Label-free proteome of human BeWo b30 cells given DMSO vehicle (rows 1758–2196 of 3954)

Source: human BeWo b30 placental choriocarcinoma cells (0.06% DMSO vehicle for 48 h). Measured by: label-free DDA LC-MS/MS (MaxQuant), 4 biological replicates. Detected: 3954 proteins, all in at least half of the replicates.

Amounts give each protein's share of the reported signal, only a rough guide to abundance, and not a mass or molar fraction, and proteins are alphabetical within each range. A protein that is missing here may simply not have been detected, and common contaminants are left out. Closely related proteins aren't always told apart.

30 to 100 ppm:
AP2-associated protein kinase 1 (AAK1) [Q2M2I8]; L-aminoadipate-semialdehyde dehydrogenase-phosphopantetheinyl transferase (AASDHPPT) [Q9NRN7]; ATP-binding cassette sub-family D member 2 (ABCD2) [Q9UBJ2]; Abl interactor 1 (ABI1) [Q8IZP0]; Very long-chain specific acyl-CoA dehydrogenase, mitochondrial (ACADVL) [P49748]; Acyl-coenzyme A thioesterase 13 (ACOT13) [Q9NPJ3]; Disintegrin and metalloproteinase domain-containing protein 17 (ADAM17) [P78536]; Activity-dependent neuroprotector homeobox protein (ADNP) [Q9H2P0]; Alkyldihydroxyacetonephosphate synthase, peroxisomal (AGPS) [O00116]; GTP:AMP phosphotransferase AK3, mitochondrial (AK3) [Q9UIJ7]; A-kinase anchor protein 1, mitochondrial (AKAP1) [Q92667]; A-kinase anchor protein 8-like (AKAP8L) [Q9ULX6]; Methylmalonate-semialdehyde/malonate-semialdehyde dehydrogenase [acylating], mitochondrial (ALDH6A1) [Q02252]; 4-trimethylaminobutyraldehyde dehydrogenase (ALDH9A1) [P49189]; Fructose-bisphosphate aldolase C (ALDOC) [P09972]; Annexin A8 (ANXA8) [P13928]; AP-2 complex subunit beta (AP2B1) [P63010]; ADP-ribosylation factor 5 (ARF5) [P84085]; Arginine and glutamate-rich protein 1 (ARGLU1) [Q9NWB6].
PRA1 family protein 3 (ARL6IP5) [O75915]; Armadillo repeat-containing protein 6 (ARMC6) [Q6NXE6]; Tether containing UBX domain for GLUT4 (ASPSCR1) [Q9BZE9]; Atlastin-2 (ATL2) [Q8NHH9]; Plasma membrane calcium-transporting ATPase 4 (ATP2B4) [P23634]; ATP synthase F(1) complex subunit gamma, mitochondrial (ATP5F1C) [P36542]; V-type proton ATPase subunit S1 (ATP6AP1) [Q15904]; V-type proton ATPase subunit B, brain isoform (ATP6V1B2) [P21281]; V-type proton ATPase subunit F (ATP6V1F) [Q16864]; Ataxin-2 (ATXN2) [Q99700]; Beta-1,4-galactosyltransferase 1 (B4GALT1) [P15291]; BRISC and BRCA1-A complex member 1 (BABAM1) [Q9NWV8]; BAG family molecular chaperone regulator 1 (BAG1) [Q99933]; Protein bicaudal D homolog 2 (BICD2) [Q8TD16]; Bromodomain-containing protein 3 (BRD3) [Q15059]; Protein BRICK1 (BRK1) [Q8WUW1]; Calcium-binding protein 39-like (CAB39L) [Q9H9S4]; F-actin-capping protein subunit alpha-2 (CAPZA2) [P47755]; Cystathionine beta-synthase (CBS) [P35520].
Coiled-coil domain-containing protein 137 (CCDC137) [Q6PK04]; Coiled-coil domain-containing protein 43 (CCDC43) [Q96MW1]; Protein Daple (CCDC88C) [Q9P219]; Coiled-coil domain-containing protein 97 (CCDC97) [Q96F63]; Cyclin-T1 (CCNT1) [O60563]; Parafibromin (CDC73) [Q6P1J9]; Borealin (CDCA8) [Q53HL2]; Cyclin-dependent kinase 11A (CDK11A) [Q9UQ88]; Cyclin-dependent kinase 12 (CDK12) [Q9NYV4]; Cyclin-dependent kinase 2 (CDK2) [P24941]; CDK5 regulatory subunit-associated protein 3 (CDK5RAP3) [Q96JB5]; CCAAT/enhancer-binding protein alpha (CEBPA) [P49715]; CCAAT/enhancer-binding protein beta (CEBPB) [P17676]; Centrosomal protein of 170 kDa (CEP170) [Q5SW79]; Centrosomal protein 43 (CEP43) [O95684]; Craniofacial development protein 1 (CFDP1) [Q9UEE9]; Cofilin-2 (CFL2) [Q9Y281]; Probable cytosolic iron-sulfur protein assembly protein CIAO1 (CIAO1) [O76071]; Creatine kinase B-type (CKB) [P12277].
Cyclin-dependent kinases regulatory subunit 2 (CKS2) [P33552]; CLIP-associating protein 2 (CLASP2) [O75122]; CCR4-NOT transcription complex subunit 3 (CNOT3) [O75175]; Cytochrome c oxidase assembly factor 3 homolog, mitochondrial (COA3) [Q9Y2R0]; Collagen alpha-2(IV) chain (COL4A2) [P08572]; COMM domain-containing protein 3 (COMMD3) [Q9UBI1]; COP9 signalosome complex subunit 9 (COPS9) [Q8WXC6]; Coronin-1B (CORO1B) [Q9BR76]; Coronin-2A (CORO2A) [Q92828]; Cytochrome c oxidase subunit 6A1, mitochondrial (COX6A1) [P12074]; Cysteine-rich PDZ-binding protein (CRIPT) [Q9P021]; CREB-regulated transcription coactivator 3 (CRTC3) [Q6UUV7]; Protein CUSTOS (CUSTOS) [Q96C57]; NADH-cytochrome b5 reductase 1 (CYB5R1) [Q9UHQ9]; Cytochrome c1, heme protein, mitochondrial (CYC1) [P08574]; Disabled homolog 2 (DAB2) [P98082]; m7GpppX diphosphatase (DCPS) [Q96C86]; ATP-dependent RNA helicase DDX19A (DDX19A) [Q9NUU7]; Probable ATP-dependent RNA helicase DDX23 (DDX23) [Q9BUQ8].
Probable ATP-dependent RNA helicase DDX27 (DDX27) [Q96GQ7]; Probable ATP-dependent RNA helicase DDX6 (DDX6) [P26196]; Disks large-associated protein 4 (DLGAP4) [Q9Y2H0]; DnaJ homolog subfamily C member 5 (DNAJC5) [Q9H3Z4]; Dynamin-2 (DNM2) [P50570]; Protein Dr1 (DR1) [Q01658]; Dr1-associated corepressor (DRAP1) [Q14919]; Enoyl-CoA hydratase domain-containing protein 3, mitochondrial (ECHDC3) [Q96DC8]; Enhancer of mRNA-decapping protein 3 (EDC3) [Q96F86]; Histone-lysine N-methyltransferase EHMT1 (EHMT1) [Q9H9B1]; Eukaryotic translation initiation factor 3 subunit D (EIF3D) [O15371]; Eukaryotic translation initiation factor 3 subunit H (EIF3H) [O15372]; Eukaryotic translation initiation factor 4E-binding protein 2 (EIF4EBP2) [Q13542]; ER membrane protein complex subunit 8 (EMC8) [O43402]; Band 4.1-like protein 3 (EPB41L3) [Q9Y2J2]; Epidermal growth factor receptor kinase substrate 8-like protein 1 (EPS8L1) [Q8TE68]; Eukaryotic peptide chain release factor subunit 1 (ETF1) [P62495]; Ecotropic viral integration site 5 protein homolog (EVI5) [O60447]; Exosome complex component 10 (EXOSC10) [Q01780].
Exosome complex component RRP41 (EXOSC4) [Q9NPD3]; Tissue factor (F3) [P13726]; Oxaloacetate tautomerase FAHD1, mitochondrial (FAHD1) [Q6P587]; Constitutive coactivator of PPAR-gamma-like protein 1 (FAM120A) [Q9NZB2]; Protein FAM177A1 (FAM177A1) [Q8N128]; F-BAR domain only protein 2 (FCHO2) [Q0JRZ9]; FK506-binding protein 15 (FKBP15) [Q5T1M5]; Folate receptor alpha (FOLR1) [P15328]; RNA-binding protein FXR1 (FXR1) [P51114]; GA-binding protein alpha chain (GABPA) [Q06546]; Large ribosomal subunit protein mL64 (GADD45GIP1) [Q8TAE8]; H/ACA ribonucleoprotein complex subunit 1 (GAR1) [Q9NY12]; Trans-acting T-cell-specific transcription factor GATA-3 (GATA3) [P23771]; Gem-associated protein 5 (GEMIN5) [Q8TEQ6]; DNA replication complex GINS protein PSF2 (GINS2) [Q9Y248]; Beta-galactosidase (GLB1) [P16278]; Cytokine-like nuclear factor N-PAC (GLYR1) [Q49A26]; Gephyrin (GPHN) [Q9NQX3]; Eukaryotic peptide chain release factor GTP-binding subunit ERF3A (GSPT1) [P15170].
General transcription factor 3C polypeptide 2 (GTF3C2) [Q8WUA4]; General transcription factor 3C polypeptide 5 (GTF3C5) [Q9Y5Q8]; GTP-binding protein 4 (GTPBP4) [Q9BZE4]; Guanylate kinase (GUK1) [Q16774]; Histone H1.10 (H1-10) [Q92522]; Hydroxyacyl-coenzyme A dehydrogenase, mitochondrial (HADH) [Q16836]; Histone acetyltransferase type B catalytic subunit (HAT1) [O14929]; HCLS1-associated protein X-1 (HAX1) [O00165]; HBS1-like protein (HBS1L) [Q9Y450]; Beta-hexosaminidase subunit alpha (HEXA) [P06865]; Hepatocyte growth factor-regulated tyrosine kinase substrate (HGS) [O14964]; Hypermethylated in cancer 2 protein (HIC2) [Q96JB3]; Non-histone chromosomal protein HMG-17 (HMGN2) [P05204]; Heterogeneous nuclear ribonucleoprotein U-like protein 1 (HNRNPUL1) [Q9BUJ2]; Heat shock 70 kDa protein 14 (HSPA14) [Q0VDF9]; Serine protease HTRA2, mitochondrial (HTRA2) [O43464]; Inhibitor of nuclear factor kappa-B kinase-interacting protein (IKBIP) [Q70UQ0]; Integrin-linked kinase-associated serine/threonine phosphatase 2C (ILKAP) [Q9H0C8]; Interferon regulatory factor 2-binding protein 1 (IRF2BP1) [Q8IU81].
Iron-sulfur cluster assembly 2 homolog, mitochondrial (ISCA2) [Q86U28]; Influenza virus NS1A-binding protein (IVNS1ABP) [Q9Y6Y0]; Junctional adhesion molecule C (JAM3) [Q9BX67]; Transcription factor JunD (JUND) [P17535]; Lysine-specific histone demethylase 1A (KDM1A) [O60341]; Uncharacterized protein KIAA1143 (KIAA1143) [Q96AT1]; Kinesin-like protein KIF22 (KIF22) [Q14807]; Chromosome-associated kinesin KIF4A (KIF4A) [O95239]; Importin subunit alpha-7 (KPNA6) [O60684]; KRR1 small subunit processome component homolog (KRR1) [Q13601]; LIM domain-containing protein 1 (LIMD1) [Q9UGP4]; Lysophosphatidylcholine acyltransferase 1 (LPCAT1) [Q8NF37]; Leucine-rich repeat flightless-interacting protein 2 (LRRFIP2) [Q9Y608]; U6 snRNA-associated Sm-like protein LSm1 (LSM1) [O15116]; Protein LSM12 (LSM12) [Q3MHD2]; Leukotriene A-4 hydrolase (LTA4H) [P09960]; Protein LZIC (LZIC) [Q8WZA0]; Mitotic spindle assembly checkpoint protein MAD1 (MAD1L1) [Q9Y6D9]; Lysosomal alpha-mannosidase (MAN2B1) [O00754].
Mitogen-activated protein kinase kinase kinase kinase 4 (MAP4K4) [O95819]; MAP7 domain-containing protein 1 (MAP7D1) [Q3KQU3]; Muscleblind-like protein 3 (MBNL3) [Q9NUK0]; Malignant T-cell-amplified sequence 1 (MCTS1) [Q9ULC4]; Mediator of RNA polymerase II transcription subunit 4 (MED4) [Q9NPJ6]; Mediator of RNA polymerase II transcription subunit 8 (MED8) [Q96G25]; Mitochondrial fission factor (MFF) [Q9GZY8]; Methylated-DNA--protein-cysteine methyltransferase (MGMT) [P16455]; Melanoma inhibitory activity protein 2 (MIA2) [Q96PC5]; Corrinoid adenosyltransferase MMAB (MMAB) [Q96EY8]; Multiple myeloma tumor-associated protein 2 (MMTAG2) [Q9BU76]; Mannosyl-oligosaccharide glucosidase (MOGS) [Q13724]; M-phase phosphoprotein 8 (MPHOSPH8) [Q99549]; 55 kDa erythrocyte membrane protein (MPP1) [Q00013]; Myosin phosphatase Rho-interacting protein (MPRIP) [Q6WCQ1]; Double-strand break repair protein MRE11 (MRE11) [P49959]; MORF4 family-associated protein 1 (MRFAP1) [Q9Y605]; MRG/MORF4L-binding protein (MRGBP) [Q9NV56]; Large ribosomal subunit protein uL11m (MRPL11) [Q9Y3B7].
Large ribosomal subunit protein uL13m (MRPL13) [Q9BYD1]; Large ribosomal subunit protein bL32m (MRPL32) [Q9BYC8]; Large ribosomal subunit protein mL44 (MRPL44) [Q9H9J2]; Large ribosomal subunit protein mL52 (MRPL52) [Q86TS9]; Small ribosomal subunit protein bS16m (MRPS16) [Q9Y3D3]; Small ribosomal subunit protein uS9m (MRPS9) [P82933]; mRNA turnover protein 4 homolog (MRTO4) [Q9UKD2]; ATP synthase F(0) complex subunit 8 (MT-ATP8) [P03928]; Mitochondrial amidoxime-reducing component 1 (MTARC1) [Q5VT66]; N-alpha-acetyltransferase 50 (NAA50) [Q9GZZ1]; Cytoplasmic protein NCK2 (NCK2) [O43639]; Nuclear receptor corepressor 2 (NCOR2) [Q9Y618]; NADH dehydrogenase [ubiquinone] 1 alpha subcomplex subunit 12 (NDUFA12) [Q9UI09]; NADH dehydrogenase [ubiquinone] 1 beta subcomplex subunit 1 (NDUFB1) [O75438]; NADH dehydrogenase [ubiquinone] 1 beta subcomplex subunit 9 (NDUFB9) [Q9Y6M9]; Serine/threonine-protein kinase Nek9 (NEK9) [Q8TD19]; Nuclear transcription factor Y subunit beta (NFYB) [P25208]; Nucleolar protein 8 (NOL8) [Q76FK4]; NQO2 [Y-FGCZCont00052].
Sterol-4-alpha-carboxylate 3-dehydrogenase, decarboxylating (NSDHL) [Q15738]; Kinetochore-associated protein NSL1 homolog (NSL1) [Q96IY1]; Cytosolic Fe-S cluster assembly factor NUBP1 (NUBP1) [P53384]; Cytosolic Fe-S cluster assembly factor NUBP2 (NUBP2) [Q9Y5Y2]; Diphosphoinositol polyphosphate phosphohydrolase 2 (NUDT4) [Q9NZJ9]; Nuclear pore complex protein Nup107 (NUP107) [P57740]; Nucleoporin Nup37 (NUP37) [Q8NFH4]; Nucleoporin p54 (NUP54) [Q7Z3B4]; Nucleoporin p58/p45 (NUP58) [Q9BVL2]; Opioid growth factor receptor (OGFR) [Q9NZT2]; Oxysterol-binding protein-related protein 9 (OSBPL9) [Q96SU4]; Deubiquitinase OTUD6B (OTUD6B) [Q8N6M0]; Prolyl 3-hydroxylase 2 (P3H2) [Q8IVL5]; Polyadenylate-binding protein-interacting protein 1 (PAIP1) [Q9H074]; Bifunctional 3'-phosphoadenosine 5'-phosphosulfate synthase 1 (PAPSS1) [O43252]; Lymphokine-activated killer T-cell-originated protein kinase (PBK) [Q96KB5]; Protein polybromo-1 (PBRM1) [Q86U86]; Choline-phosphate cytidylyltransferase A (PCYT1A) [P49585]; Peflin (PEF1) [Q9UBV8].
Paternally-expressed gene 3 protein (PEG3) [Q9GZU2]; Peroxisomal membrane protein PEX14 (PEX14) [O75381]; Prefoldin subunit 5 (PFDN5) [Q99471]; ATP-dependent 6-phosphofructokinase, liver type (PFKL) [P17858]; Phosphoacetylglucosamine mutase (PGM3) [O95394]; Phosphatidylinositol-binding clathrin assembly protein (PICALM) [Q13492]; PIN2/TERF1-interacting telomerase inhibitor 1 (PINX1) [Q96BK5]; Phosphatidylinositol transfer protein alpha isoform (PITPNA) [Q00169]; Putative phospholipase B-like 2 (PLBD2) [Q8NHP8]; Plexin-A2 (PLXNA2) [O75051]; Mitochondrial-processing peptidase subunit alpha (PMPCA) [Q10713]; Mitochondrial-processing peptidase subunit beta (PMPCB) [O75439]; DNA polymerase delta subunit 3 (POLD3) [Q15054]; DNA-directed RNA polymerase II subunit RPB1 (POLR2A) [P24928]; Periphilin-1 (PPHLN1) [Q8NEY8]; Peptidyl-prolyl cis-trans isomerase-like 3 (PPIL3) [Q9H2H8]; Serine/threonine-protein phosphatase 1 regulatory subunit 10 (PPP1R10) [Q96QC0]; Neurabin-1 (PPP1R9A) [Q9ULJ8]; Serine/threonine-protein phosphatase 6 regulatory subunit 1 (PPP6R1) [Q9UPN7].
26S proteasome non-ATPase regulatory subunit 12 (PSMD12) [O00232]; Inactive tyrosine-protein kinase 7 (PTK7) [Q13308]; Pyrroline-5-carboxylate reductase 1, mitochondrial (PYCR1) [P32322]; Ras-related protein Rab-23 (RAB23) [Q9ULC3]; Ras-related protein Rab-8A (RAB8A) [P61006]; Ras-related protein Rab-9A (RAB9A) [P51151]; Ribonucleoprotein PTB-binding 1 (RAVER1) [Q8IY67]; RNA-binding protein 33 (RBM33) [Q96EV2]; E3 ubiquitin-protein ligase RBX1 (RBX1) [P62877]; Oligoribonuclease, mitochondrial (REXO2) [Q9Y3B8]; RNA exonuclease 4 (REXO4) [Q9GZR2]; Riboflavin kinase (RFK) [Q969G6]; 2-iminobutanoate/2-iminopropanoate deaminase (RIDA) [P52758]; E3 ubiquitin-protein ligase RNF113A (RNF113A) [O15541]; Protein XRP2 (RP2) [O75695]; Replication protein A 32 kDa subunit (RPA2) [P15927]; Ribosomal protein eL22-like (RPL22L1) [Q6P5R6]; Large ribosomal subunit protein eL28 (RPL28) [P46779]; Large ribosomal subunit protein uL29 (RPL35) [P42766].
Large ribosomal subunit protein eL33 (RPL35A) [P18077]; Ribosomal RNA processing protein 1 homolog A (RRP1) [P56182]; Ribosomal RNA processing protein 1 homolog B (RRP1B) [Q14684]; Ribosomal L1 domain-containing protein 1 (RSL1D1) [O76021]; Replication termination factor 2 (RTF2) [Q9BY42]; RWD domain-containing protein 4 (RWDD4) [Q6NW29]; SR-related and CTD-associated factor 8 (SCAF8) [Q9UPN6]; Secretory carrier-associated membrane protein 3 (SCAMP3) [O14828]; Sec1 family domain-containing protein 1 (SCFD1) [Q8WVM8]; Splicing regulator SDE2 (SDE2) [Q6IQ49]; Semaphorin-4C (SEMA4C) [Q9C0C4]; Septin-8 (SEPTIN8) [Q92599]; SLAIN motif-containing protein 2 (SLAIN2) [Q9P270]; Equilibrative nucleoside transporter 1 (SLC29A1) [Q99808]; SLC35A4 upstream open reading frame protein (SLC35A4) [L0R6Q1]; Kanadaptin (SLC4A1AP) [Q9BWU0]; Sodium/hydrogen exchanger 1 (SLC9A1) [P19634]; Stromal membrane-associated protein 1 (SMAP1) [Q8IYB5]; SWI/SNF-related matrix-associated actin-dependent regulator of chromatin subfamily D member 2 (SMARCD2) [Q92925].
Survival motor neuron protein (SMN1) [Q16637]; U4/U6.U5 small nuclear ribonucleoprotein 27 kDa protein (SNRNP27) [Q8WVK2]; U2 small nuclear ribonucleoprotein B'' (SNRPB2) [P08579]; Sorting nexin-18 (SNX18) [Q96RF0]; Transcription factor Sp6 (SP6) [Q3SY56]; Kinetochore protein Spc24 (SPC24) [Q8NBT2]; Msx2-interacting protein (SPEN) [Q96T58]; Spatacsin (SPG11) [Q96JI7]; Kunitz-type protease inhibitor 2 (SPINT2) [O43291]; Spermatid perinuclear RNA-binding protein (STRBP) [Q96SI9]; Striatin-4 (STRN4) [Q9NRL3]; Succinate--CoA ligase [ADP-forming] subunit beta, mitochondrial (SUCLA2) [Q9P2R7]; Sulfotransferase 1A4 (SULT1A4) [P0DMN0]; Surfeit locus protein 2 (SURF2) [Q15527]; Tapasin (TAPBP) [O15533]; Transcription elongation factor A protein-like 4 (TCEAL4) [Q96EI5]; Transcription factor 20 (TCF20) [Q9UGU0]; Terminal nucleotidyltransferase 5C (TENT5C) [Q5VWP2]; Telomeric repeat-binding factor 2-interacting protein 1 (TERF2IP) [Q9NYB0].
Alpha-globin transcription factor CP2 (TFCP2) [Q12800]; THO complex subunit 7 (THOC7) [Q6I9Y2]; Thymocyte nuclear protein 1 (THYN1) [Q9P016]; Mitochondrial import inner membrane translocase subunit TIM50 (TIMM50) [Q3ZCQ8]; Thiol S-methyltransferase TMT1A (TMT1A) [Q9H8H3]; Tumor necrosis factor alpha-induced protein 8 (TNFAIP8) [O95379]; Thiopurine S-methyltransferase (TPMT) [P51580]; Tripeptidyl-peptidase 2 (TPP2) [P29144]; TP53-regulated inhibitor of apoptosis 1 (TRIAP1) [O43715]; Activating signal cointegrator 1 (TRIP4) [Q15650]; tRNA methyltransferase 10 homolog C (TRMT10C) [Q7L0Y3]; TSC22 domain family protein 2 (TSC22D2) [O75157]; Translin (TSN) [Q15631]; Translin-associated protein X (TSNAX) [Q99598]; Tubulin beta-2B chain (TUBB2B) [Q9BVA1]; Tubulin beta-8 chain (TUBB8) [Q3ZCM7]; Tuftelin (TUFT1) [Q9NNX1]; Thioredoxin domain-containing protein 9 (TXNDC9) [O14530]; Ubiquitin-like modifier-activating enzyme 5 (UBA5) [Q9GZZ9].
Ubiquitin-conjugating enzyme E2 G1 (UBE2G1) [P62253]; Ubiquitin-conjugating enzyme E2 Z (UBE2Z) [Q9H832]; Ubiquilin-2 (UBQLN2) [Q9UHD9]; Putative E3 ubiquitin-protein ligase UBR7 (UBR7) [Q8N806]; Cytochrome b-c1 complex subunit 2, mitochondrial (UQCRC2) [P22695]; Cytochrome b-c1 complex subunit 8 (UQCRQ) [O14949]; Vesicle transport protein USE1 (USE1) [Q9NZ43]; Vacuolar protein-sorting-associated protein 25 (VPS25) [Q9BRG1]; Vacuolar protein sorting-associated protein 26A (VPS26A) [O75436]; Vacuolar protein sorting-associated protein 4A (VPS4A) [Q9UN37]; WD repeat-containing protein 64 (WDR64) [B1ANS9]; WD repeat-containing protein 74 (WDR74) [Q6RFH5]; ATP-dependent zinc metalloprotease YME1L1 (YME1L1) [Q96TA2]; YTH domain-containing family protein 1 (YTHDF1) [Q9BYJ9]; Transcriptional repressor protein YY1 (YY1) [P25490]; Zinc finger protein 217 (ZNF217) [O75362]; Zinc finger protein 593 (ZNF593) [O00488]; Zinc finger protein 830 (ZNF830) [Q96NB3].

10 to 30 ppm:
Acetyl-CoA acetyltransferase, cytosolic (ACAT2) [Q9BWD1]; Golgi resident protein GCP60 (ACBD3) [Q9H3P7]; Peroxisomal acyl-coenzyme A oxidase 1 (ACOX1) [Q15067]; Axin interactor, dorsalization-associated protein (AIDA) [Q96BJ3]; AH receptor-interacting protein (AIP) [O00170]; ASNSD1 upstream open reading frame protein (ASDURF) [L0R819]; V-type proton ATPase subunit C 1 (ATP6V1C1) [P21283]; Baculoviral IAP repeat-containing protein 5 (BIRC5) [O15392]; Ashwin (C2orf49) [Q9BVC5]; Histone-arginine methyltransferase CARM1 (CARM1) [Q86X55]; Core-binding factor subunit beta (CBFB) [Q13951]; Leukocyte surface antigen CD47 (CD47) [Q08722]; CD59 glycoprotein (CD59) [P13987]; CD9 antigen (CD9) [P21926]; CCAAT/enhancer-binding protein zeta (CEBPZ) [Q03701]; CGG triplet repeat-binding protein 1 (CGGBP1) [Q9UFW8]; Coiled-coil-helix-coiled-coil-helix domain-containing protein 2 (CHCHD2) [Q9Y6H1]; Cytoskeleton-associated protein 2 (CKAP2) [Q8WWK9]; COX assembly mitochondrial protein 2 homolog (CMC2) [Q9NRP2]; COP9 signalosome complex subunit 3 (COPS3) [Q9UNS2].
Cytochrome c oxidase copper chaperone (COX17) [Q14061]; Cytochrome c oxidase subunit 6B1 (COX6B1) [P14854]; Protein disulfide isomerase CRELD2 (CRELD2) [Q6UXH1]; DnaJ homolog subfamily C member 10 (DNAJC10) [Q8IXB1]; DnaJ homolog subfamily C member 21 (DNAJC21) [Q5F1R6]; Deoxyribonuclease-2-alpha (DNASE2) [O00115]; Zinc finger protein ubi-d4 (DPF2) [Q92785]; Developmentally-regulated GTP-binding protein 1 (DRG1) [Q9Y295]; Dynein light chain Tctex-type 1 (DYNLT1) [P63172]; EARP and GARP complex-interacting protein 1 (EIPR1) [Q53HC9]; Elongin-A (ELOA) [Q14241]; ER membrane protein complex subunit 1 (EMC1) [Q8N766]; Endoplasmic reticulum aminopeptidase 1 (ERAP1) [Q9NZ08]; Protein FAM114A2 (FAM114A2) [Q9NRY5]; Fibulin-1 (FBLN1) [P23142]; Fermitin family homolog 2 (FERMT2) [Q96AC1]; Formin-binding protein 4 (FNBP4) [Q8N3X1]; Glucose-6-phosphate 1-dehydrogenase (G6PD) [P11413]; GTPase-activating protein and VPS9 domain-containing protein 1 (GAPVD1) [Q14C86]; DNA replication complex GINS protein SLD5 (GINS4) [Q9BRT9].
Glutamate-rich WD repeat-containing protein 1 (GRWD1) [Q9BQ67]; GSK3B-interacting protein (GSKIP) [Q9P0R6]; Transcription initiation factor IIB (GTF2B) [Q00403]; General transcription factor 3C polypeptide 6 (GTF3C6) [Q969F1]; Protein Hikeshi (HIKESHI) [Q53FT3]; HLA class I histocompatibility antigen, alpha chain G (HLA-G) [P17693]; Homer protein homolog 1 (HOMER1) [Q86YM7]; Immunoglobulin superfamily member 3 (IGSF3) [O75054]; Junctional cadherin 5-associated protein (JCAD) [Q9P266]; Kinesin-like protein KIFC1 (KIFC1) [Q9BW19]; Protein KRI1 homolog (KRI1) [Q8N9T8]; Leucyl-cystinyl aminopeptidase (LNPEP) [Q9UIQ6]; Melanoma-associated antigen D2 (MAGED2) [Q9UNF1]; Dolichyl-diphosphooligosaccharide--protein glycosyltransferase subunit MAGT1 (MAGT1) [Q9H0U3]; Dual specificity mitogen-activated protein kinase kinase 2 (MAP2K2) [P36507]; Mediator of RNA polymerase II transcription subunit 9 (MED9) [Q9NWA0]; Large ribosomal subunit protein mL53 (MRPL53) [Q96EL3]; Large ribosomal subunit protein mL55 (MRPL55) [Q7Z7F7]; Large ribosomal subunit protein bL9m (MRPL9) [Q9BYD2]; Large ribosomal subunit protein mL66 (MRPS18A) [Q9NVS2].
Small ribosomal subunit protein bS1m (MRPS28) [Q9Y2Q9]; Myb-binding protein 1A (MYBBP1A) [Q9BQG0]; N-alpha-acetyltransferase 15, NatA auxiliary subunit (NAA15) [Q9BXJ9]; Condensin complex subunit 1 (NCAPD2) [Q15021]; Nuclear cap-binding protein subunit 3 (NCBP3) [Q53F19]; Kinetochore protein NDC80 homolog (NDC80) [O14777]; NADH dehydrogenase [ubiquinone] 1 beta subcomplex subunit 10 (NDUFB10) [O96000]; NADH dehydrogenase [ubiquinone] 1 beta subcomplex subunit 7 (NDUFB7) [P17568]; NADH dehydrogenase [ubiquinone] iron-sulfur protein 5 (NDUFS5) [O43920]; Adaptin ear-binding coat-associated protein 1 (NECAP1) [Q8NC96]; Nidogen-1 (NID1) [P14543]; Nucleolar protein 12 (NOL12) [Q9UGY1]; Oxysterol-binding protein-related protein 8 (OSBPL8) [Q9BZF1]; Protein PALS1 (PALS1) [Q8N3R9]; Serine/threonine-protein phosphatase PGAM5, mitochondrial (PGAM5) [Q96HS1]; Polyribonucleotide nucleotidyltransferase 1, mitochondrial (PNPT1) [Q8TCS8]; 26S proteasome non-ATPase regulatory subunit 8 (PSMD8) [P48556]; Phosphoserine phosphatase (PSPH) [P78330]; Serine/threonine-protein phosphatase 2A activator (PTPA) [Q15257]; Ras-related protein Rab-2A (RAB2A) [P61019].
Guanine nucleotide exchange factor MSS4 (RABIF) [P47224]; Double-strand-break repair protein rad21 homolog (RAD21) [O60216]; UV excision repair protein RAD23 homolog A (RAD23A) [P54725]; Ran-binding protein 3 (RANBP3) [Q9H6Z4]; RAB7A-interacting MON1-CCZ1 complex subunit 1 (RIMOC1) [A6NDU8]; Ribonuclease H2 subunit A (RNASEH2A) [O75792]; E3 ubiquitin-protein ligase RNF181 (RNF181) [Q9P0P0]; Rho-associated protein kinase 1 (ROCK1) [Q13464]; Sal-like protein 4 (SALL4) [Q9UJQ4]; Histone deacetylase complex subunit SAP130 (SAP130) [Q9H0E3]; Selenoprotein F (SELENOF) [O60613]; Leukocyte elastase inhibitor (SERPINB1) [P30740]; Splicing factor, suppressor of white-apricot homolog (SFSWAP) [Q12872]; Endophilin-B1 (SH3GLB1) [Q9Y371]; Anion exchange protein 2 (SLC4A2) [P04920]; Sodium bicarbonate cotransporter 3 (SLC4A7) [Q9Y6M7]; STE20-like serine/threonine-protein kinase (SLK) [Q9H2G2]; Mothers against decapentaplegic homolog 4 (SMAD4) [Q13485]; Steroid receptor RNA activator 1 (SRA1) [Q9HD15]; SRSF protein kinase 1 (SRPK1) [Q96SB4].
Signal transducing adapter molecule 2 (STAM2) [O75886]; Transcription elongation factor SPT6 (SUPT6H) [Q7KZ85]; Synaptophysin-like protein 1 (SYPL1) [Q16563]; Very-long-chain enoyl-CoA reductase (TECR) [Q9NZ01]; TIP41-like protein (TIPRL) [O75663]; Transmembrane emp24 domain-containing protein 7 (TMED7) [Q9Y3B3]; TOX high mobility group box family member 4 (TOX4) [O94842]; TRAF-type zinc finger domain-containing protein 1 (TRAFD1) [O14545]; Tetratricopeptide repeat protein 4 (TTC4) [O95801]; Ubiquitin-like protein 5 (UBL5) [Q9BZL1]; Uridine-cytidine kinase 2 (UCK2) [Q9BZX2]; Ubiquitin carboxyl-terminal hydrolase 7 (USP7) [Q93009]; WW domain-containing adapter protein with coiled-coil (WAC) [Q9BTA9]; Wings apart-like protein homolog (WAPL) [Q7Z5K2]; Zinc finger CCCH domain-containing protein 8 (ZC3H8) [Q8N5P1]; Zinc finger MYM-type protein 2 (ZMYM2) [Q9UBW7]; Zinc finger protein 281 (ZNF281) [Q9Y2X9].